== Homo sapiens Motile sperm domain-containing protein 2 (MOSPD2) (entries 1 to 238 of 477) ==

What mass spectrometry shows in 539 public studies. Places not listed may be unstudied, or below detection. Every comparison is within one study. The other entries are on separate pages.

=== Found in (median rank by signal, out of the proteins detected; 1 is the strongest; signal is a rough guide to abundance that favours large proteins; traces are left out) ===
• circulating osteoprogenitor cells: no. 68 of 2900 (1 study)
• 3D bone model: no. 330 of 3300 (1 study)
• cultured adipocytes: no. 600 of 6000 (1 study)
• NCI-H660 cells: no. 1200 of 9500 (1 study)
• urothelial cells: no. 1300 of 7500 (1 study)
• urothelial cells (Homo sapiens with BK polyomavirus): no. 1300 of 7500 (1 study)
• blood serum: no. 590 of 1300 (1 study)
• H460 cells: no. 1300 of 6500 (1 study)
• glioma stem cells: no. 1500 of 7000 (3 studies, 1100 to 3900)
• SiHa cells (Homo sapiens with Human papillomavirus type 16): no. 1200 of 3900 (1 study)
• neutrophils: no. 1000 of 3100 (4 studies, 430 to 1500)
• cholangiocytes: no. 1800 of 7500 (1 study)
• mesenchymal stem cells: no. 1700 of 6300 (1 study)
• OMM2.3 cells: no. 1200 of 3300 (1 study)
• HFFF2 cells (Homo sapiens with Human betaherpesvirus 5): no. 1800 of 6800 (1 study)
• monocyte-derived mature dendritic cells: no. 1300 of 3900 (1 study)
• bone marrow stromal stem cells: no. 1300 of 3700 (1 study)
• mature monocyte-derived dendritic cells: no. 1400 of 3800 (1 study)
• pleura: no. 1600 of 5500 (1 study)
• monocytes: no. 1100 of 2600 (2 studies, 930 to 1300)
• blood neutrophils: no. 1400 of 3800 (9 studies, middle half 990 to 1400)
• N/TERT-1 keratinocytes: no. 1900 of 6900 (1 study)
• mature monocyte-derived dendritic cells (Homo sapiens with human herpesvirus 2): no. 1400 of 3800 (1 study)
• monocyte-derived mature dendritic cells (Homo sapiens with Human alphaherpesvirus 2): no. 1400 of 3900 (1 study)
• monocyte-derived mature dendritic cells (Homo sapiens with Human alphaherpesvirus 1): no. 1500 of 3900 (1 study)
• monocytes (Homo sapiens with Zika virus): no. 1300 of 2800 (1 study)
• Ewing sarcoma cells: no. 2000 of 7300 (1 study)
• midbrain organoids: no. 1900 of 6300 (1 study)
• mature monocyte-derived dendritic cells (Homo sapiens with human herpesvirus 1): no. 1500 of 3800 (1 study)
• valve interstitial cells: no. 2200 of 7600 (1 study)
• KGN cells: no. 1600 of 4200 (2 studies, 1100 to 2100)
• SK-MEL-28 cells: no. 2600 of 11000 (1 study)
• renal proximal tubular epithelial cells (Homo sapiens with BK polyomavirus): no. 2200 of 7500 (1 study)
• HFFF2 cells: no. 2000 of 6700 (1 study)
• iPSC-derived endothelial cells: no. 2100 of 6700 (1 study)
• Huh7 cells (Homo sapiens with SARS coronavirus): no. 2000 of 6500 (1 study)
• pancreatic duct-like organoids: no. 1600 of 3900 (1 study)
• platelets: no. 1500 of 3500 (3 studies, 1200 to 2300)
• retinal pigment epithelium: no. 2200 of 7100 (1 study)
• MNT-1 cells: no. 1900 of 5800 (2 studies, 1600 to 2300)
• melanoma: no. 2200 of 7400 (2 studies, 2200 to 2300)
• renal proximal tubular epithelial cells: no. 2200 of 7500 (1 study)
• monocyte-derived macrophages: no. 1700 of 4300 (9 studies, middle half 1200 to 2000)
• OMM2.5 cells: no. 1500 of 3400 (1 study)
• blood platelets: no. 1700 of 4100 (1 study)
• hTERT-BJ-5ta fibroblasts: no. 1300 of 2300 (1 study)
• pancreatic β-like cell spheroids: no. 1300 of 2400 (1 study)
• 1BR3-hTERT cells: no. 2400 of 7400 (1 study)
• KM12L4a cells: no. 2100 of 5600 (1 study)
• A549-ACE2 cells: no. 2100 of 6000 (2 studies, 2100 to 2200)
• A549-ACE2 cells (Homo sapiens with Severe acute respiratory syndrome coronavirus 2): no. 2200 of 6000 (2 studies, 2100 to 2200)
• MEL202 R625G-DEG cells: no. 2500 of 7900 (1 study)
• proximal tubular epithelial cells: no. 2200 of 6400 (1 study)
• A549-ACE2 cells (Homo sapiens with Severe acute respiratory syndrome-related coronavirus): no. 2200 of 5700 (1 study)
• adipocytes: no. 1600 of 3000 (1 study)
• MDA-MB-231-LM2 cells: no. 2100 of 5600 (1 study)
• BJ fibroblasts: no. 1400 of 2500 (1 study)
• HFFF-TERT fibroblasts (Homo sapiens with human cytomegalovirus): no. 2500 of 7300 (1 study)
• Flp-In T-REx 293 cells: no. 2700 of 8300 (1 study)
• iPSC-derived microglia: no. 2400 of 6500 (3 studies, 2100 to 2800)
• lung: no. 2800 of 8800 (3 studies, 2700 to 4700)
• THP-1 cells: no. 2300 of 5900 (4 studies, 2200 to 3700)
• glioblastoma stem cells: no. 1600 of 2900 (2 studies, 1100 to 2200)
• HFFF-TERT fibroblasts (Homo sapiens with Human betaherpesvirus 5): no. 2600 of 7000 (2 studies, 2100 to 3000)
• MFM223 and MDA-MB-231 cells: no. 2600 of 6900 (1 study)
• KBM-7 cells: no. 2700 of 7500 (1 study)
• fibroblasts (Homo sapiens with Human betaherpesvirus 5): no. 2600 of 6900 (1 study)
• glioblastoma cells: no. 2700 of 7200 (3 studies, 2200 to 3500)
• fibroblasts (Homo sapiens with human cytomegalovirus): no. 2500 of 6600 (1 study)
• MIA PaCa-2 cells: no. 2600 of 6800 (5 studies, 2100 to 3800)
• GP2d cells: no. 2500 of 6200 (1 study)
• C-28/I2 cells: no. 2000 of 3800 (1 study)
• MDA-MB-468 cells: no. 2900 of 8200 (2 studies, 1600 to 4200)
• cervical squamous cell carcinoma cells: no. 2500 of 6300 (1 study)
• HFF-1 cells: no. 2700 of 7200 (2 studies, 2600 to 2800)
• microglia: no. 2700 of 7200 (1 study)
• Huh7 cells (Homo sapiens with MERS coronavirus): no. 2700 of 6900 (1 study)
• GSC456 glioblastoma stem cells: no. 2700 of 7000 (1 study)
• ARPE-19 cells: no. 2600 of 6600 (2 studies, 2400 to 2800)
• Tig120 fibroblasts: no. 1900 of 3500 (1 study)
• 451Lu cells: no. 2100 of 4000 (1 study)
• Huh7 cells: no. 2900 of 7500 (8 studies, middle half 2700 to 3000)
• BT-474 cells: no. 2900 of 7700 (2 studies, 1700 to 4100)
• T-REx-293 cells: no. 2800 of 7100 (2 studies, 2700 to 2900)
• Hs 578T cells: no. 2500 of 5800 (1 study)
• intermediate monocytes: no. 2100 of 4100 (1 study)
• Huh7 cells (Homo sapiens with Severe acute respiratory syndrome coronavirus 2): no. 2900 of 7600 (1 study)
• bronchoalveolar lavage fluid: no. 2300 of 4600 (1 study)
• iPSC-derived neural cells: no. 3100 of 8300 (1 study)
• HEK293T cells (Homo sapiens with Severe acute respiratory syndrome coronavirus 2): no. 2400 of 5200 (1 study)
• AML blasts: no. 2600 of 5800 (2 studies, 1600 to 3500)
• peripheral blood mononuclear cells: no. 2700 of 6300 (3 studies, 2600 to 3600)
• A549-hACE2 cells (Homo sapiens with Severe acute respiratory syndrome coronavirus 2): no. 2800 of 6700 (1 study)
• RC-K8 cells: no. 3000 of 7800 (1 study)
• OV231 cells: no. 2900 of 7200 (1 study)
• pancreatic cancer cell lines: no. 2100 of 3500 (1 study)
• SK-BR-3 cells: no. 2600 of 5600 (1 study)
• A549-hACE2 cells: no. 2900 of 6700 (1 study)
• MV4-11 cells: no. 2900 of 6700 (3 studies, 1300 to 4400)
• AGS cells: no. 2500 of 5200 (2 studies, 2400 to 2600)
• white matter: no. 2900 of 6900 (1 study)
• low-density neutrophils: no. 2000 of 3200 (1 study)
• D283 Med cells: no. 3400 of 9600 (1 study)
• stratum corneum: no. 2100 of 3500 (1 study)
• PEO1 cells: no. 2800 of 6300 (1 study)
• OVCAR-3 cells: no. 3300 of 8700 (2 studies, 2700 to 3900)
• kidney tubular epithelial cells: no. 3400 of 9200 (1 study)
• MRC-5 cells (Homo sapiens with Simian adenovirus Y25 with Severe acute respiratory syndrome coronavirus 2): no. 2700 of 5900 (1 study)
• HMy2.C1R cells: no. 3200 of 7700 (1 study)
• KM12 cells: no. 2700 of 5500 (2 studies, 2000 to 3300)
• BT-20 cells: no. 3200 of 8100 (1 study)
• AML cells: no. 2800 of 6000 (3 studies, 2100 to 2800)
• skin fibroblasts: no. 2400 of 4500 (4 studies, 1700 to 3900)
• meibomian gland carcinoma cells: no. 2200 of 3800 (1 study)
• MDA-MB-231 cells: no. 2900 of 6500 (10 studies, middle half 2700 to 3800)
• NALM-6 cells: no. 3300 of 8100 (1 study)
• A549 cells (Homo sapiens with Simian adenovirus Y25 with Severe acute respiratory syndrome coronavirus 2): no. 2900 of 6400 (1 study)
• BT-549 cells: no. 3100 of 7200 (2 studies, 2600 to 3600)
• HT-1080 cells: no. 3400 of 8500 (2 studies, 3100 to 3600)
• cortical organoids: no. 2700 of 5400 (2 studies, 2600 to 2800)
• HFFF-TERT fibroblasts: no. 3000 of 6900 (2 studies, 3000 to 3100)
• T47D cells: no. 2900 of 6200 (2 studies, 2300 to 3500)
• SNU-C5 cells (Homo sapiens with Escherichia coli): no. 3500 of 9100 (1 study)
• A549 cells (Homo sapiens with Influenza A virus): no. 3500 of 8800 (2 studies, 2700 to 4300)
• iPSC-derived retinal pigment epithelium: no. 3200 of 7600 (1 study)
• U251 cells: no. 2700 of 5400 (1 study)
• fibroblasts: no. 3100 of 6800 (5 studies, 2300 to 4000)
• HFF-1 cells (Homo sapiens with Human betaherpesvirus 5): no. 2600 of 5100 (1 study)
• SNU-C5 cells: no. 3300 of 8000 (1 study)
• embryoid bodies: no. 3600 of 9500 (1 study)
• cerebral cortex: no. 2900 of 6100 (2 studies, 2200 to 3700)
• dermal microvascular endothelial cells: no. 3100 of 6700 (2 studies, 2300 to 3800)
• Calu-3 cells (Homo sapiens with Severe acute respiratory syndrome coronavirus 2): no. 3200 of 7400 (4 studies, 1800 to 3900)
• placental villi (Homo sapiens with Zika virus): no. 2100 of 3200 (1 study)
• MRC-5 cells: no. 2900 of 5900 (1 study)
• HFFF-TERT fibroblasts (Homo sapiens with Vaccinia virus): no. 3200 of 6900 (2 studies, 3100 to 3200)
• AC16 cells: no. 3000 of 6500 (2 studies, 1900 to 4200)
• dermal fibroblasts: no. 2900 of 5800 (7 studies, 1200 to 3400)
• peripheral blood leukemia cells: no. 2900 of 5700 (2 studies, 1800 to 3900)
• pancreatic stellate cells: no. 2500 of 4200 (1 study)
• mesangial cells: no. 3200 of 6800 (1 study)
• lymphoma cell lines: no. 3700 of 9100 (1 study)
• BeWo b30 cells: no. 2200 of 3300 (1 study)
• astrocytes: no. 2900 of 5600 (1 study)
• AsPC-1 cells: no. 3200 of 6700 (1 study)
• perirhinal cortex: no. 2700 of 4900 (1 study)
• pelvis: no. 2900 of 5400 (1 study)
• neural progenitor cells: no. 3400 of 7500 (2 studies, 1700 to 5000)
• LS180 cells: no. 4100 of 11000 (1 study)
• iPSC-derived dopaminergic neurons: no. 3600 of 8800 (1 study)
• 2-cell embryo: no. 3000 of 6100 (1 study)
• PC-3 cells: no. 3200 of 6900 (7 studies, 1600 to 4200)
• leukemic stem/progenitor cells: no. 3500 of 7800 (1 study)
• granulosa cells: no. 2700 of 4600 (1 study)
• differentiated neural progenitor cells: no. 3000 of 5900 (1 study)
• GAMG cells: no. 3300 of 7000 (2 studies, 2400 to 4200)
• iPSC-derived macrophages: no. 2700 of 4500 (4 studies, 1700 to 4100)
• OCI-Ly1 cells: no. 3500 of 7900 (1 study)
• placenta barrier model: no. 3300 of 7000 (1 study)
• K029A cells: no. 3200 of 6600 (1 study)
• iPSC-derived astrocytes: no. 3100 of 6100 (2 studies, 1600 to 4600)
• LS1034 cells: no. 3500 of 7900 (1 study)
• ovarian tumor: no. 3400 of 7300 (3 studies, 3200 to 3500)
• cardiac fibroblasts: no. 2500 of 3900 (1 study)
• LNCaP cells: no. 3300 of 6600 (3 studies, 1900 to 3900)
• induced pluripotent stem cells: no. 3600 of 7900 (8 studies, middle half 3300 to 3600)
• LX-2 cells: no. 3500 of 7300 (2 studies, 3100 to 3800)
• PNT1A cells: no. 3000 of 5300 (1 study)
• U-87 MG cells: no. 3600 of 7900 (2 studies, 2600 to 4600)
• THP-1 macrophages (Homo sapiens with Vaccinia virus): no. 3500 of 7200 (1 study)
• Panc 10.05 cells: no. 3000 of 5500 (1 study)
• HMC3 cells: no. 3700 of 8100 (2 studies, 3400 to 3900)
• astrocytes (Homo sapiens with Human immunodeficiency virus 1 with Severe acute respiratory syndrome coronavirus 2): no. 3000 of 5600 (1 study)
• HaCaT cells: no. 3600 of 7700 (2 studies, 3500 to 3700)
• iPSC-derived astrocytes (Homo sapiens with JC polyomavirus): no. 3600 of 7600 (1 study)
• A549 cells (Homo sapiens with Human adenovirus C serotype 5): no. 3100 of 5600 (1 study)
• 22Rv1 cells: no. 3400 of 6700 (3 studies, 3000 to 4800)
• 293T cells: no. 3600 of 7600 (1 study)
• subcutaneous adipose tissue: no. 2600 of 3900 (1 study)
• PSN1 cells: no. 3900 of 8900 (1 study)
• Calu-3 cells: no. 3600 of 7400 (2 studies, 3400 to 3700)
• HEK293T cells: no. 3500 of 7000 (21 studies, middle half 2700 to 4000)
• astrocytes (Homo sapiens with Severe acute respiratory syndrome coronavirus 2): no. 3100 of 5600 (1 study)
• frontal cortex: no. 2700 of 4100 (1 study)
• MDA-MB-415 cells: no. 2600 of 4000 (1 study)
• HEK293 cells: no. 3500 of 7000 (27 studies, middle half 2600 to 4100)
• 293T cells (Homo sapiens with Severe acute respiratory syndrome coronavirus 2): no. 3600 of 7600 (1 study)
• DLD-1 cells: no. 3900 of 8900 (3 studies, 2900 to 4800)
• HUVEC: no. 3600 of 7500 (4 studies, 3000 to 5300)
• brainstem: no. 2700 of 4000 (1 study)
• HEK293 Flp-In cells: no. 3900 of 8400 (1 study)
• embryonic stem cells: no. 3600 of 7200 (5 studies, 3100 to 4200)
• Caco-2 cells: no. 3200 of 5800 (2 studies, 2000 to 4400)
• A673 cells: no. 3400 of 6300 (1 study)
• kidney: no. 3400 of 6400 (1 study)
• SW1990 cells: no. 3600 of 7000 (1 study)
• synovial membrane: no. 3600 of 7000 (1 study)
• A549 cells: no. 3600 of 7200 (17 studies, middle half 3200 to 4100)
• substantia nigra: no. 3100 of 5200 (1 study)
• bone marrow mesenchymal stromal cells: no. 3000 of 4800 (2 studies, 2600 to 3400)
• COR-L24 cells: no. 4000 of 8500 (1 study)
• MAST109 cells: no. 4000 of 8700 (1 study)
• macrophages: no. 2700 of 3900 (1 study)
• SaOS-2 cells: no. 3600 of 7000 (1 study)
• CD4+ T cells: no. 3800 of 7700 (2 studies, 2300 to 5200)
• temporal cortex: no. 2800 of 4300 (1 study)
• Ishikawa cells: no. 3600 of 6800 (1 study)
• cancer-associated fibroblasts: no. 3500 of 6700 (2 studies, 3200 to 3900)
• THP-1 macrophages: no. 3200 of 5500 (6 studies, 2400 to 3700)
• PL-21 cells: no. 3300 of 5700 (1 study)
• prefrontal cortex: no. 4000 of 8500 (1 study)
• intestinal organoid monolayers (Homo sapiens with microbial community): no. 3500 of 6300 (1 study)
• induced neurons: no. 3800 of 7600 (3 studies, 3000 to 6000)
• pancreatic cancer cells: no. 3700 of 7000 (2 studies, 3300 to 4100)
• skin: no. 3200 of 5200 (3 studies, 2200 to 3300)
• KCNR cells: no. 4100 of 8700 (1 study)
• pelvis bone marrow: no. 3300 of 5500 (1 study)
• HepG2 cells: no. 3900 of 7700 (8 studies, middle half 3300 to 4500)
• KYSE-270 cells: no. 4000 of 8300 (1 study)
• AC16 cells (Homo sapiens with Severe acute respiratory syndrome coronavirus 2): no. 3000 of 4400 (1 study)
• enteroids: no. 3600 of 6300 (1 study)
• SUM159PT cells: no. 3400 of 5600 (3 studies, 2100 to 3600)
• HaCaT cells (Homo sapiens with Human alphaherpesvirus 1): no. 3400 of 5800 (1 study)
• neural stem cells: no. 4100 of 8400 (2 studies, 3700 to 4500)
• MM.1S cells: no. 3700 of 6800 (2 studies, 2700 to 4800)
• iPSC-derived neurons: no. 4100 of 8100 (3 studies, 3900 to 5400)
• KM12SM cells: no. 3700 of 6700 (1 study)
• LNCaP AI cells: no. 3700 of 6700 (1 study)
• SK-MEL-2 cells: no. 3700 of 6600 (1 study)
• myotubes: no. 3200 of 4800 (1 study)
• iPSC-derived cardiomyocytes: no. 4800 of 11000 (1 study)
• liver metastasis: no. 3800 of 7000 (1 study)
• SW480 cells: no. 4100 of 7900 (5 studies, 3400 to 5300)
• colon: no. 3200 of 4800 (1 study)
• Mast97 cells: no. 4300 of 8700 (1 study)
• hepatic stellate cells: no. 3700 of 6400 (1 study)
• Jurkat cells: no. 4100 of 7700 (5 studies, 3300 to 4700)
• HPAF-II cells: no. 3200 of 4900 (1 study)